# Polar metabolites identified in untreated mouse bone marrow-derived macrophages

Bone marrow-derived macrophages from wild-type mice were kept in complete medium for 9 hours without stimulation. They served as the resting control in a study of a lytic cell death triggered by bacterial lipopolysaccharide combined with nutrient starvation. Water-soluble metabolites were extracted from washed cell pellets and identified by hydrophilic-interaction liquid chromatography with tandem mass spectrometry in both ion modes.

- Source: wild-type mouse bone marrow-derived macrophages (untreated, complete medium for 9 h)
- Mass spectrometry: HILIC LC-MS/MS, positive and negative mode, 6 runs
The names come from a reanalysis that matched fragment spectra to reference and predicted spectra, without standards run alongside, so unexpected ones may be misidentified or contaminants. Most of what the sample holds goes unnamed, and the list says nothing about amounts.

- Arginine — identified in 6 of 6 runs
- Histidine — identified in 5 of 6 runs
- 5'-Methylthioadenosine — identified in 3 of 6 runs
- Adenosine — identified in 3 of 6 runs
- Citric acid — identified in 3 of 6 runs
- Glutamine — identified in 3 of 6 runs
- Glycerophosphocholine — identified in 3 of 6 runs
- N-Acetylmethionine — identified in 3 of 6 runs
- N-Lactoyl-phenylalanine — identified in 3 of 6 runs
- N-Lactoyl-valine — identified in 3 of 6 runs
- Pyridoxal — identified in 3 of 6 runs
- S-Adenosylmethionine — identified in 3 of 6 runs
- Tryptophan — identified in 3 of 6 runs
- Tyrosine — identified in 3 of 6 runs
- Argininosuccinic acid — identified in 2 of 6 runs
- N-Monomethylarginine — identified in 2 of 6 runs
- Phenylalanine — identified in 2 of 6 runs
- Spermidine — identified in 2 of 6 runs

Several identified compounds belong to the methionine cycle and polyamine synthesis: S-adenosylmethionine, 5'-methylthioadenosine and spermidine. Arginine-related metabolites include argininosuccinic acid and N-monomethylarginine, an endogenous inhibitor of nitric oxide synthase. The cells were washed only once before harvest, so part of the free amino acid signal may come from residual culture medium.